RNA-binding (RRM/RBD/RNP motifs) family protein (At2g33440) in Arabidopsis thaliana [AT2G33440]

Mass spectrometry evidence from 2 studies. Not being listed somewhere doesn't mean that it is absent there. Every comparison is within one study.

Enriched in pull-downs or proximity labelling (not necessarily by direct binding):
  streptavidin pull-downs from 10-day-old Arabidopsis thaliana seedlings; ACINUS-TurboID vs TurboID-YFP control: quantified only in ACINUS-TurboID (n=3)
  streptavidin pull-downs from 10-day-old Arabidopsis thaliana seedlings; SR45-TurboID vs TurboID-YFP control: quantified only in SR45-TurboID (n=3)
  streptavidin pull-downs from biotin-treated Arabidopsis thaliana seedlings expressing TurboID fusions; RSB-TurboID pull-down vs YFP-TurboID control: quantified only in RSB-TD (n=3)